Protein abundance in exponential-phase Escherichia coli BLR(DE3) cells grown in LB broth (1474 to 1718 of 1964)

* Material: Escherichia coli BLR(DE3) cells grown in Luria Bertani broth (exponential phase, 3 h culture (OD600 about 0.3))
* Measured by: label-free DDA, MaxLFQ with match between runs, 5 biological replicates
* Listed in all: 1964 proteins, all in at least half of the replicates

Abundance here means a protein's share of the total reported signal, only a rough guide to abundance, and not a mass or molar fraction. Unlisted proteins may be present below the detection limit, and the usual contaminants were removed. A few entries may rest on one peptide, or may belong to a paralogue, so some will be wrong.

rank	gene	protein	share (ppm)	seen in
1474	ybaL	Putative cation/proton antiporter YbaL	35	5/5
1475	dgt	Deoxyguanosinetriphosphate triphosphohydrolase	35	5/5
1476	dmsD	Tat proofreading chaperone DmsD	35	5/5
1477	dxr	1-deoxy-D-xylulose 5-phosphate reductoisomerase	34	5/5
1478	yddB	Uncharacterized protein YddB	34	5/5
1479	ybaY	Uncharacterized lipoprotein YbaY	34	5/5
1480	elaA	Protein ElaA	34	5/5
1481	mrdA	Peptidoglycan D,D-transpeptidase MrdA	34	5/5
1482	ispB	Octaprenyl diphosphate synthase	34	5/5
1483	cpxA	Sensor histidine kinase CpxA	34	5/5
1484	btuF	Vitamin B12-binding protein	34	5/5
1485	efeB	Deferrochelatase	34	5/5
1486	recD	RecBCD enzyme subunit RecD	34	5/5
1487	uacR	Putative uric acid sigma-54-dependent transcriptional regulator UacR	34	5/5
1488	yahO	Uncharacterized protein YahO	34	5/5
1489	csdE	Sulfur acceptor protein CsdE	34	5/5
1490	arnT	Undecaprenyl phosphate-alpha-4-amino-4-deoxy-L-arabinose arabinosyl transferase	34	5/5
1491	cfa	Cyclopropane-fatty-acyl-phospholipid synthase	34	5/5
1492	yghA	Uncharacterized oxidoreductase YghA	34	5/5
1493	lacI	Lactose operon repressor	33	5/5
1494	btsT	Pyruvate/proton symporter BtsT	33	5/5
1495	lasT	Uncharacterized tRNA/rRNA methyltransferase LasT	33	5/5
1496	leuA	2-isopropylmalate synthase	33	5/5
1497	hypB	Hydrogenase maturation factor HypB	33	5/5
1498	rnhB	Ribonuclease HII	33	5/5
1499	ybjD	Uncharacterized protein YbjD	33	5/5
1500	hprR	Transcriptional regulatory protein HprR	33	5/5
1501	yhaJ	Probable HTH-type transcriptional regulator YhaJ	33	5/5
1502	emtA	Endo-type membrane-bound lytic murein transglycosylase A	33	5/5
1503	yeiR	Zinc chaperone YeiR	33	5/5
1504	treB	PTS system trehalose-specific EIIBC component	33	5/5
1505	recJ	Single-stranded-DNA-specific exonuclease RecJ	33	5/5
1506	kdgK	2-dehydro-3-deoxygluconokinase	33	5/5
1507	fumB	Fumarate hydratase class I, anaerobic	33	5/5
1508	hflD	High frequency lysogenization protein HflD	33	5/5
1509	rpiR	HTH-type transcriptional regulator RpiR	32	5/5
1510	uidA	Beta-glucuronidase	32	5/5
1511	tamB	Translocation and assembly module subunit TamB	32	5/5
1512	yieH	6-phosphogluconate phosphatase	32	5/5
1513	hisP	Histidine/lysine/arginine/ornithine transport ATP-binding protein HisP	32	5/5
1514	yieP	Uncharacterized HTH-type transcriptional regulator YieP	32	5/5
1515	deoR	Deoxyribose operon repressor	32	5/5
1516	purF	Amidophosphoribosyltransferase	32	5/5
1517	yjbQ	UPF0047 protein YjbQ	32	5/5
1518	tamA	Translocation and assembly module subunit TamA	32	5/5
1519	ykgE	Uncharacterized protein YkgE	32	5/5
1520	basS	Sensor protein BasS	31	5/5
1521	bepA	Beta-barrel assembly-enhancing protease	31	5/5
1522	ydcF	Protein YdcF	31	5/5
1523	yiaU	Uncharacterized HTH-type transcriptional regulator YiaU	31	5/5
1524	sgcX	Putative aminopeptidase SgcX	31	5/5
1525	yjfP	Esterase YjfP	31	5/5
1526	xerD	Tyrosine recombinase XerD	31	5/5
1527	fsaA	Fructose-6-phosphate aldolase 1	31	5/5
1528	rnpA	Ribonuclease P protein component	31	5/5
1529	pcm	Protein-L-isoaspartate O-methyltransferase	31	5/5
1530	pqqL	Probable zinc protease PqqL	31	5/5
1531	ydeI	Uncharacterized protein YdeI	31	5/5
1532	gcvR	Glycine cleavage system transcriptional repressor	31	5/5
1533	nudC	NAD-capped RNA hydrolase NudC	31	5/5
1534	recR	Recombination protein RecR	30	5/5
1535	puuA	Gamma-glutamylputrescine synthetase PuuA	30	5/5
1536	rutR	HTH-type transcriptional regulator RutR	30	5/5
1537	oppB	Oligopeptide transport system permease protein OppB	30	5/5
1538	rspR	HTH-type transcriptional repressor RspR	30	5/5
1539	sfsA	Sugar fermentation stimulation protein A	30	5/5
1540	hofB	Protein transport protein HofB homolog	30	5/5
1541	corC	Magnesium and cobalt efflux protein CorC	30	5/5
1542	ybjX	Uncharacterized protein YbjX	30	5/5
1543	fldB	Flavodoxin 2	30	5/5
1544	yeaE	Methylglyoxal reductase YeaE	30	5/5
1545	pabB	Aminodeoxychorismate synthase component 1	29	5/5
1546	xerC	Tyrosine recombinase XerC	29	5/5
1547	flgM	Negative regulator of flagellin synthesis	29	5/5
1548	menC	o-succinylbenzoate synthase	29	5/5
1549	ydjF	Uncharacterized HTH-type transcriptional regulator YdjF	29	5/5
1550	hybO	Hydrogenase-2 small chain	29	5/5
1551	mrr	Type IV methyl-directed restriction enzyme EcoKMrr	29	5/5
1552	ratA	Ribosome association toxin RatA	29	5/5
1553	rstA	Transcriptional regulatory protein RstA	29	5/5
1554	dcd	dCTP deaminase	29	5/5
1555	yjcH	Inner membrane protein YjcH	29	5/5
1556	entF	Enterobactin synthase component F	28	5/5
1557	glgX	Glycogen debranching enzyme	28	5/5
1558	ybjN	Uncharacterized protein YbjN	28	5/5
1559	rimJ	[Ribosomal protein uS5]-alanine N-acetyltransferase	28	5/5
1560	djlA	Co-chaperone protein DjlA	28	5/5
1561	yrfF	Putative membrane protein IgaA homolog	28	5/5
1562	lrhA	Probable HTH-type transcriptional regulator LrhA	28	5/5
1563	lolC	Lipoprotein-releasing system transmembrane protein LolC	28	5/5
1564	sufE	Cysteine desulfuration protein SufE	27	5/5
1565	kefG	Glutathione-regulated potassium-efflux system ancillary protein KefG	27	5/5
1566	yqgF	Putative pre-16S rRNA nuclease	27	5/5
1567	rnt	Ribonuclease T	27	5/5
1568	ydcS	Bifunctional polyhydroxybutyrate synthase / ABC transporter periplasmic binding protein	27	5/5
1569	ycjX	Ras-like GTPase YcjX	27	5/5
1570	nudJ	Phosphatase NudJ	27	5/5
1571	yehS	Uncharacterized protein YehS	27	5/5
1572	rimI	[Ribosomal protein bS18]-alanine N-acetyltransferase	27	5/5
1573	cusF	Cation efflux system protein CusF	27	4/5
1574	yfeX	Dye-decolorizing peroxidase YfeX	27	5/5
1575	tolA	Tol-Pal system protein TolA	27	5/5
1576	gcvA	Glycine cleavage system transcriptional activator	27	5/5
1577	idi	Isopentenyl-diphosphate Delta-isomerase	27	5/5
1578	yjjG	Pyrimidine 5'-nucleotidase YjjG	27	5/5
1579	fryB	PTS system fructose-like EIIB component 1	26	5/5
1580	wrbA	NAD(P)H dehydrogenase (quinone)	26	5/5
1581	pgsA	CDP-diacylglycerol--glycerol-3-phosphate 3-phosphatidyltransferase	26	5/5
1582	fepC	Ferric enterobactin transport ATP-binding protein FepC	26	5/5
1583	ybiU	Uncharacterized protein YbiU	26	5/5
1584	trmL	tRNA (cytidine(34)-2'-O)-methyltransferase	26	5/5
1585	ynaE	Uncharacterized protein YnaE	26	5/5
1586	yibL	Uncharacterized protein YibL	26	5/5
1587	atoS	Signal transduction histidine-protein kinase AtoS	26	5/5
1588	purT	Formate-dependent phosphoribosylglycinamide formyltransferase	26	5/5
1589	dnaT	Replication restart protein DnaT	26	5/5
1590	trmH	tRNA (guanosine(18)-2'-O)-methyltransferase	26	5/5
1591	flhA	Flagellar biosynthesis protein FlhA	26	5/5
1592	bluR	HTH-type transcriptional repressor BluR	25	5/5
1593	mlaB	Intermembrane phospholipid transport system binding protein MlaB	25	5/5
1594	ybaV	Uncharacterized protein YbaV	25	5/5
1595	atoC	Regulatory protein AtoC	25	5/5
1596	mug	G/U mismatch-specific DNA glycosylase	25	5/5
1597	yjhP	Uncharacterized protein YjhP	25	5/5
1598	sufB	Iron-sulfur cluster assembly protein SufB	25	5/5
1599	yhdE	dTTP/UTP pyrophosphatase	25	5/5
1600	ilvM	Acetolactate synthase isozyme 2 small subunit	25	5/5
1601	murG	UDP-N-acetylglucosamine--N-acetylmuramyl-(pentapeptide) pyrophosphoryl-undecaprenol N-acetylglucosamine transferase	25	5/5
1602	gntR	HTH-type transcriptional regulator GntR	25	5/5
1603	galR	HTH-type transcriptional regulator GalR	25	5/5
1604	tauD	Alpha-ketoglutarate-dependent taurine dioxygenase	25	5/5
1605	ruvC	Crossover junction endodeoxyribonuclease RuvC	25	5/5
1606	araA	L-arabinose isomerase	24	5/5
1607	znuC	Zinc import ATP-binding protein ZnuC	24	5/5
1608	amiA	N-acetylmuramoyl-L-alanine amidase AmiA	24	5/5
1609	pabC	Aminodeoxychorismate lyase	24	5/5
1610	mutY	Adenine DNA glycosylase	24	5/5
1611	xdhB	Putative xanthine dehydrogenase FAD-binding subunit XdhB	24	5/5
1612	rppH	RNA pyrophosphohydrolase	24	5/5
1613	uspC	Universal stress protein C	24	5/5
1614	barA	Signal transduction histidine-protein kinase BarA	24	5/5
1615	rsxC	Ion-translocating oxidoreductase complex subunit C	24	5/5
1616	acrR	HTH-type transcriptional regulator AcrR	24	5/5
1617	yigA	Uncharacterized protein YigA	24	5/5
1618	uhpA	Transcriptional regulatory protein UhpA	23	5/5
1619	yegH	UPF0053 protein YegH	23	5/5
1620	uxaA	Altronate dehydratase	23	5/5
1621	ymdB	O-acetyl-ADP-ribose deacetylase	23	5/5
1622	hybD	Hydrogenase 2 maturation protease	23	5/5
1623	mlc	DNA-binding transcriptional repressor Mlc	23	5/5
1624	syd	Protein Syd	23	5/5
1625	tusC	Protein TusC	23	5/5
1626	yfhH	Uncharacterized HTH-type transcriptional regulator YfhH	23	5/5
1627	potC	Spermidine/putrescine transport system permease protein PotC	23	5/5
1628	fhuC	Iron(3+)-hydroxamate import ATP-binding protein FhuC	22	5/5
1629	ypdB	Transcriptional regulatory protein YpdB	22	5/5
1630	nanQ	N-acetylneuraminate anomerase NanQ	22	5/5
1631	pabA	Aminodeoxychorismate synthase component 2	22	5/5
1632	cydD	Glutathione/L-cysteine transport system ATP-binding/permease protein CydD	22	5/5
1633	cusB	Cation efflux system protein CusB	22	5/5
1634	rsmJ	Ribosomal RNA small subunit methyltransferase J	22	5/5
1635	ubiJ	Ubiquinone biosynthesis accessory factor UbiJ	22	5/5
1636	yjcE	Uncharacterized Na(+)/H(+) exchanger YjcE	22	5/5
1637	cca	Multifunctional CCA protein	22	5/5
1638	lipB	Octanoyltransferase	22	5/5
1639	menI	1,4-dihydroxy-2-naphthoyl-CoA hydrolase	22	5/5
1640	bdcA	Cyclic-di-GMP-binding biofilm dispersal mediator protein	22	5/5
1641	mliC	Membrane-bound lysozyme inhibitor of C-type lysozyme	22	5/5
1642	ybdL	Methionine aminotransferase	22	5/5
1643	yfcR	Uncharacterized fimbrial-like protein YfcR	22	5/5
1644	pdeR	Cyclic di-GMP phosphodiesterase PdeR	22	5/5
1645	trpE	Anthranilate synthase component 1	22	5/5
1646	truA	tRNA pseudouridine synthase A	21	5/5
1647	wecB	UDP-N-acetylglucosamine 2-epimerase	21	5/5
1648	manB	Phosphomannomutase	21	5/5
1649	rimK	Ribosomal protein bS6--L-glutamate ligase	21	5/5
1650	panE	2-dehydropantoate 2-reductase	21	5/5
1651	fsaB	Fructose-6-phosphate aldolase 2	21	5/5
1652	dacB	D-alanyl-D-alanine carboxypeptidase DacB	21	5/5
1653	dppF	Dipeptide transport ATP-binding protein DppF	21	5/5
1654	ynjB	Protein YnjB	21	5/5
1655	flgK	Flagellar hook-associated protein 1	21	5/5
1656	slp	Outer membrane protein Slp	21	5/5
1657	smrB	Ribosome rescue factor SmrB	21	5/5
1658	ytjB	Probable inner membrane protein Smp	21	5/5
1659	waaF	Lipopolysaccharide heptosyltransferase 2	21	5/5
1660	smpB	SsrA-binding protein	21	5/5
1661	rimL	Ribosomal-protein-serine acetyltransferase	21	5/5
1662	minC	Septum site-determining protein MinC	21	5/5
1663	amiD	N-acetylmuramoyl-L-alanine amidase AmiD	21	5/5
1664	yajD	Putative HNH nuclease YajD	21	5/5
1665	tusB	Protein TusB	21	5/5
1666	tolR	Tol-Pal system protein TolR	20	4/5
1667	gluQ	Glutamyl-Q tRNA(Asp) synthetase	20	5/5
1668	yjjX	Inosine/xanthosine triphosphatase	20	5/5
1669	sapA	Probable ABC transporter periplasmic-binding protein SapA	20	5/5
1670	ygiD	4,5-DOPA dioxygenase extradiol	20	5/5
1671	hdfR	HTH-type transcriptional regulator HdfR	20	5/5
1672	flgG	Flagellar basal-body rod protein FlgG	20	5/5
1673	cspD	Cold shock-like protein CspD	20	5/5
1674	ycgL	Protein YcgL	20	5/5
1675	yjgM	Uncharacterized N-acetyltransferase YjgM	20	5/5
1676	ftsQ	Cell division protein FtsQ	20	5/5
1677	yjeI	Uncharacterized protein YjeI	20	4/5
1678	yjjU	Uncharacterized protein YjjU	20	5/5
1679	copA	Copper-exporting P-type ATPase	19	5/5
1680	hslJ	Heat shock protein HslJ	19	5/5
1681	nsrR	HTH-type transcriptional repressor NsrR	19	5/5
1682	purE	N5-carboxyaminoimidazole ribonucleotide mutase	19	5/5
1683	xseA	Exodeoxyribonuclease 7 large subunit	19	5/5
1684	rluC	Ribosomal large subunit pseudouridine synthase C	19	5/5
1685	yraR	Putative NAD(P)-binding protein YraR	19	5/5
1686	nudL	Uncharacterized Nudix hydrolase NudL	19	5/5
1687	nadD	Nicotinate-nucleotide adenylyltransferase	19	5/5
1688	ydcI	Uncharacterized HTH-type transcriptional regulator YdcI	18	5/5
1689	ampE	Protein AmpE	18	5/5
1690	dppD	Dipeptide transport ATP-binding protein DppD	18	5/5
1691	csiE	Stationary phase-inducible protein CsiE	18	5/5
1692	nanY	2,7-anhydro-N-acetylneuraminate hydratase	18	5/5
1693	phoQ	Sensor protein PhoQ	18	5/5
1694	ynhG	Probable L,D-transpeptidase YnhG	18	5/5
1695	holD	DNA polymerase III subunit psi	18	5/5
1696	menD	2-succinyl-5-enolpyruvyl-6-hydroxy-3-cyclohexene-1-carboxylate synthase	18	5/5
1697	nuoK	NADH-quinone oxidoreductase subunit K	18	5/5
1698	yjbJ	UPF0337 protein YjbJ	18	4/5
1699	yejF	Uncharacterized ABC transporter ATP-binding protein YejF	17	5/5
1700	yihM	Uncharacterized protein YihM	17	5/5
1701	pdeN	Probable cyclic di-GMP phosphodiesterase PdeN	17	5/5
1702	fic	Probable protein adenylyltransferase Fic	17	5/5
1703	ftsI	Peptidoglycan D,D-transpeptidase FtsI	17	5/5
1704	hemW	Heme chaperone HemW	17	5/5
1705	evgA	DNA-binding transcriptional activator EvgA	17	5/5
1706	qseC	Sensor protein QseC	17	5/5
1707	dtd	D-aminoacyl-tRNA deacylase	17	5/5
1708	ftsN	Cell division protein FtsN	17	5/5
1709	yaeR	Uncharacterized protein YaeR	17	5/5
1710	plsC	1-acyl-sn-glycerol-3-phosphate acyltransferase	17	5/5
1711	ydiH	Uncharacterized protein YdiH	17	5/5
1712	treR	HTH-type transcriptional regulator TreR	17	5/5
1713	yceM	Putative oxidoreductase YceM	17	5/5
1714	bcsC	Cellulose synthase operon protein C	17	5/5
1715	lapB	Lipopolysaccharide assembly protein B	17	5/5
1716	cusR	Transcriptional regulatory protein CusR	17	5/5
1717	flk	Flagellar regulator flk	17	5/5
1718	selO	Protein nucleotidyltransferase SelO	17	5/5